# Mus musculus Ppp6r3 – Serine/threonine-protein phosphatase 6 regulatory subunit 3 (entries 1 to 163 of 326)

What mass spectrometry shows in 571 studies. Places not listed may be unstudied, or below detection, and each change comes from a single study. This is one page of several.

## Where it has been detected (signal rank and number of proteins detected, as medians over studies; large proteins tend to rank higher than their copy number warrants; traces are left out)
  reticulocytes [no. 180 of 2000 (1 study)]
  blood myeloid cells [no. 340 of 6000 (1 study)]
  spermatocytes [no. 630 of 7000 (1 study)]
  embryo head [no. 650 of 7400 (1 study)]
  ML-1 cells [no. 660 of 7000 (1 study)]
  MIN6 cells [no. 630 of 5600 (2 studies, 420 to 840)]
  B16-F10 cells [no. 800 of 7400 (1 study)]
  Ba/F3 cells [no. 670 of 4900 (3 studies, 590 to 760)]
  spinal cord stem cell cultures [no. 850 of 4900 (1 study)]
  B16 cells [no. 930 of 5600 (1 study)]
  Th2 cells [no. 1100 of 7200 (2 studies, 890 to 1200)]
  small intestine [no. 980 of 6000 (2 studies, 230 to 1700)]
  glomeruli [no. 1300 of 9700 (1 study)]
  C2C12 myoblasts [no. 550 of 1700 (1 study)]
  E0771 cells [no. 1000 of 6000 (1 study)]
  spinal cord macrophages [no. 1200 of 8400 (1 study)]
  T-cell blasts [no. 860 of 4100 (1 study)]
  activated splenocytes [no. 960 of 5000 (1 study)]
  AML cells [no. 1000 of 5600 (1 study)]
  mast cells [no. 1100 of 6600 (1 study)]
  colon epithelial cells [no. 1000 of 5800 (4 studies, 590 to 1700)]
  mini-oocytes [no. 1100 of 6000 (1 study)]
  leukemia stem cells [no. 1100 of 6100 (2 studies, 1000 to 1100)]
  gastruloids [no. 990 of 5000 (1 study)]
  anterior presomitic mesoderm [no. 1200 of 7500 (1 study)]
  somites [no. 1200 of 7500 (1 study)]
  posterior presomitic mesoderm [no. 1300 of 7400 (1 study)]
  bone marrow pro/pre-B cells [no. 950 of 4200 (1 study)]
  LLC cells [no. 1100 of 5500 (1 study)]
  blood progenitor cells [no. 1400 of 8300 (1 study)]
  immortalized bone marrow-derived macrophages [no. 1100 of 5100 (3 studies, 990 to 2200)]
  distal colon [no. 1200 of 6000 (1 study)]
  lung fibroblasts [no. 1300 of 7100 (1 study)]
  neocortex [no. 1100 of 5100 (1 study)]
  proximal colon [no. 1200 of 5900 (1 study)]
  pluripotent stem cells [no. 1300 of 7000 (1 study)]
  cytotoxic T cells [no. 1300 of 6600 (5 studies, 1100 to 1400)]
  lung neutrophils [no. 1100 of 4200 (1 study)]
  B cells [no. 1300 of 6000 (3 studies, 700 to 1400)]
  preosteoclasts [no. 1300 of 5600 (1 study)]
  testis [no. 1300 of 5900 (7 studies, 990 to 1800)]
  lymph node T cells [no. 1400 of 7000 (1 study)]
  spinal cord neural stem cells [no. 1300 of 5400 (1 study)]
  MH22a cells [no. 1400 of 6300 (1 study)]
  liver sinusoidal endothelial cells [no. 1400 of 6500 (1 study)]
  activated B cells [no. 1600 of 7800 (2 studies, 1400 to 1700)]
  intestine [no. 1600 of 7600 (3 studies, 1400 to 2300)]
  ileum [no. 1100 of 3800 (2 studies)]
  AML12 cells [no. 1100 of 4100 (3 studies, 1100 to 1900)]
  fetal liver HSPCs [no. 1100 of 3800 (1 study)]
  spleen B cells [no. 1400 of 5900 (2 studies, 1300 to 1500)]
  T cells [no. 1400 of 6100 (3 studies, 1400 to 1500)]
  MutuDC cells [no. 1500 of 6400 (1 study)]
  spleen [no. 1600 of 7000 (10 studies, middle half 1300 to 1800)]
  round spermatids [no. 1500 of 6100 (2 studies, 1100 to 1900)]
  neuroblastoma tumor [no. 1700 of 8200 (2 studies)]
  KPK cells [no. 1100 of 3700 (1 study)]
  peritoneal mast cells [no. 1300 of 4700 (1 study)]
  fibroblasts [no. 1600 of 6400 (2 studies, 1400 to 1700)]
  embryonic stem cells [no. 1400 of 5000 (25 studies, middle half 1100 to 1800)]
  diaphragm [no. 1500 of 6100 (1 study)]
  head [no. 1500 of 5800 (1 study)]
  cortical GFP-negative cells [no. 1200 of 3900 (2 studies, 730 to 1800)]
  neural progenitor cells [no. 1400 of 4600 (2 studies, 1000 to 1700)]
  embryonic cerebral cortex [no. 1600 of 6200 (2 studies, 1500 to 1600)]
  γδT17 cells [no. 1600 of 6100 (1 study)]
  femur [no. 1600 of 6200 (1 study)]
  pancreatic cancer cells [no. 1700 of 7100 (1 study)]
  lineage-negative bone marrow cells [no. 1300 of 4000 (1 study)]
  CLU177 cells [no. 1300 of 4100 (1 study)]
  hepatocytes [no. 1700 of 6600 (3 studies, 1300 to 4500)]
  peritoneal exudate cells [no. 1400 of 4700 (1 study)]
  NSC-34 cells [no. 1700 of 6300 (1 study)]
  thalamus [no. 2000 of 8800 (1 study)]
  bEnd.3 cells [no. 1500 of 5300 (2 studies, 1300 to 1800)]
  CD4+ T cells [no. 1700 of 6600 (8 studies, middle half 1400 to 2200)]
  forearm bone [no. 1700 of 6400 (1 study)]
  liver endothelial cells [no. 1400 of 4100 (1 study)]
  Hoxb8 progenitor cells [no. 1500 of 4800 (1 study)]
  synovial fluid cells [no. 1200 of 3100 (1 study)]
  lung adenocarcinoma cells [no. 1600 of 5500 (1 study)]
  CD8+ T cells [no. 1800 of 6500 (15 studies, middle half 1600 to 2100)]
  activated CD4+ T cells [no. 1500 of 4600 (2 studies)]
  bone marrow [no. 1500 of 4400 (4 studies, 1100 to 1700)]
  muscle [no. 1300 of 3500 (2 studies, 1100 to 1500)]
  forebrain [no. 1900 of 7600 (1 study)]
  right atrium [no. 1600 of 5500 (1 study)]
  immortalized macrophages [no. 1600 of 4900 (1 study)]
  N9 microglia [no. 1800 of 6300 (1 study)]
  glomerular endothelial cells [no. 1400 of 4000 (1 study)]
  NIH-3T3 cells [no. 1600 of 5300 (6 studies, 1100 to 3300)]
  colon epithelium (Mus musculus with Citrobacter rodentium) [no. 1800 of 6300 (1 study)]
  pancreatic islets [no. 1700 of 5900 (5 studies, 1300 to 2800)]
  cortical cultures (Mus musculus with Human alphaherpesvirus 1) [no. 1400 of 4100 (1 study)]
  thymus [no. 2000 of 7800 (3 studies, 820 to 2300)]
  spleen T cells [no. 1300 of 3300 (1 study)]
  4-cell embryo [no. 1000 of 2000 (1 study)]
  spermatogonia [no. 1700 of 5900 (2 studies, 1200 to 2300)]
  nucleus pulposus [no. 1500 of 4300 (1 study)]
  pelvis [no. 1800 of 6100 (1 study)]
  glomerulus [no. 1600 of 5100 (2 studies, 1500 to 1800)]
  IMG microglial cells [no. 2000 of 7700 (2 studies, 2000 to 2100)]
  iKras PDAC cells [no. 1700 of 5100 (1 study)]
  pericytes [no. 1700 of 5000 (1 study)]
  cortical astrocytes [no. 1900 of 6500 (1 study)]
  mammary tumor cells [no. 1200 of 2700 (1 study)]
  retina [no. 1600 of 4600 (8 studies, middle half 1100 to 2000)]
  CGR8 cells [no. 1800 of 6000 (1 study)]
  bone marrow inflammatory monocytes [no. 1900 of 6700 (1 study)]
  Hoxb8-derived neutrophils [no. 1500 of 3900 (1 study)]
  kidney glomerulus [no. 2200 of 8800 (1 study)]
  peritoneal macrophages [no. 2000 of 6800 (1 study)]
  left atrium [no. 1800 of 5500 (1 study)]
  neural stem cells [no. 1500 of 4000 (3 studies, 1300 to 1600)]
  pancreatic cancer organoids [no. 1700 of 5100 (1 study)]
  BV-2 cells [no. 1900 of 6100 (4 studies, 1600 to 2600)]
  granulosa cells [no. 1400 of 3200 (1 study)]
  muscle stem cells [no. 1900 of 5900 (2 studies, 1300 to 2400)]
  LM3 cells [no. 1900 of 5800 (1 study)]
  blastocyst [no. 1700 of 4400 (3 studies, 1200 to 3200)]
  natural killer cells [no. 1700 of 4600 (1 study)]
  primary neurons [no. 2400 of 9200 (1 study)]
  lung [no. 2000 of 6300 (15 studies, middle half 1700 to 2600)]
  ovary [no. 2100 of 6900 (2 studies)]
  cortical cultures [no. 1600 of 4200 (1 study)]
  cortical neurons (Mus musculus with West Nile virus) [no. 1800 of 4800 (1 study)]
  sperm [no. 1700 of 4600 (2 studies, 1500 to 1900)]
  skin fibroblasts [no. 1900 of 5400 (1 study)]
  cecum [no. 1700 of 4200 (1 study)]
  naive CD4+ T cells [no. 1600 of 3800 (3 studies, 1000 to 1900)]
  podocytes [no. 1900 of 5500 (2 studies, 1400 to 2400)]
  lung tumor [no. 1800 of 5000 (2 studies, 1400 to 2300)]
  bone marrow-derived macrophages [no. 2000 of 6200 (8 studies, middle half 1800 to 2400)]
  hepatoma cells [no. 2400 of 8600 (1 study)]
  frontal cortex [no. 1900 of 5400 (2 studies, 1800 to 2100)]
  cortical neurons [no. 2000 of 5800 (6 studies, 1300 to 2600)]
  cerebral cortex [no. 2100 of 6300 (11 studies, middle half 2000 to 2600)]
  blood basophils [no. 1600 of 3700 (1 study)]
  small cell lung cancer cells [no. 2000 of 5700 (1 study)]
  TtT/GF cells [no. 1200 of 2000 (1 study)]
  intestinal organoids [no. 1800 of 4600 (3 studies, 1000 to 2000)]
  naive CD8+ T cells [no. 1800 of 4700 (2 studies, 1200 to 2500)]
  full-grown oocytes [no. 1700 of 3800 (2 studies, 1600 to 1800)]
  olfactory bulb [no. 1900 of 4800 (2 studies, 1800 to 1900)]
  embryonic fibroblasts [no. 2100 of 5900 (22 studies, middle half 1500 to 2600)]
  jejunum [no. 2400 of 7600 (2 studies, 2300 to 2400)]
  mIMCD-3 cells [no. 1900 of 5100 (2 studies, 1600 to 2300)]
  MPC3 cells [no. 1400 of 2500 (1 study)]
  kidney [no. 2100 of 5800 (19 studies, middle half 1700 to 2700)]
  skeletal muscle [no. 1700 of 3800 (7 studies, 1300 to 2600)]
  cultured microglia [no. 2300 of 7000 (1 study)]
  BMA3.1A7 cells [no. 2000 of 5500 (1 study)]
  pre-B cells [no. 1500 of 3000 (2 studies, 1200 to 1900)]
  marginal zone B cells [no. 1900 of 4900 (1 study)]
  splenic marginal zone B cells [no. 1900 of 4900 (1 study)]
  oocytes [no. 1700 of 3700 (3 studies, 1500 to 2000)]
  1-cell embryo [no. 1400 of 2500 (1 study)]
  bone marrow monocytes [no. 1800 of 4100 (1 study)]
  lens fiber cells [no. 1300 of 2300 (1 study)]
  NCU10K cells [no. 1700 of 3600 (1 study)]
  cerebellum [no. 2300 of 6300 (6 studies, 2000 to 3800)]
  liver [no. 2100 of 5400 (62 studies, middle half 1600 to 2400)]
  calvaria [no. 1900 of 4600 (1 study)]